# sucl-2 Succinate--CoA ligase, Caenorhabditis elegans

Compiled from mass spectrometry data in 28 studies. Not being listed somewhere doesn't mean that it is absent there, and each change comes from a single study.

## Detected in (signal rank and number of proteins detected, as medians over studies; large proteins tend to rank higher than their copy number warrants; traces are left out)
* dauer larva; #110 of 3100 (1 study)
* larva; #140 of 3300 (1 study)
* young adult; #380 of 4900 (3 studies, 200 to 1500)
* whole animal; #540 of 4700 (4 studies, 260 to 600)
* whole organism; #560 of 4100 (6 studies, 300 to 840)
* whole body; #540 of 3300 (6 studies, 420 to 680)
* adult worm; #430 of 2100 (1 study)
* gonad; #510 of 2500 (1 study)
* intestine; #500 of 2100 (1 study)
* whole worm; #500 of 1400 (1 study)
* embryo; #770 of 1900 (1 study)
* L4 larva; #890 of 1700 (1 study)

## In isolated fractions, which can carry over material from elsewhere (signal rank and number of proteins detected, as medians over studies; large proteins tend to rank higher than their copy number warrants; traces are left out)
* larva, soluble fraction; #71 of 790 (1 study)
* whole animal, insoluble fraction; #510 of 3900 (1 study)
* whole-animal lysate, insoluble fraction; #470 of 2700 (1 study)
* whole-animal lysate, soluble fraction; #1000 of 4000 (1 study)

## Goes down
* adult day 5 vs adult day 1, in single whole adult Caenorhabditis elegans worms: 1.8-fold (n=11)
* day 6 vs day 0, wild type, in insoluble protein aggregates from Caenorhabditis elegans: 2.4-fold (n=3)
* day 15 vs day 1 of adulthood, wild type, in whole adult C. elegans worms: 1.5-fold (n=4)

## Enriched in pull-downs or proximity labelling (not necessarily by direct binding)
* anti-Lys48-linked polyubiquitin IP vs anti-FLAG control IP, in immunoprecipitates from wild-type Caenorhabditis elegans at day 5 of adulthood: 4.4-fold (n=3)

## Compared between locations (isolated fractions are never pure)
* gonad vs intestine, tissue pooled from five worms, in Caenorhabditis elegans: 1.6-fold lower (n=4)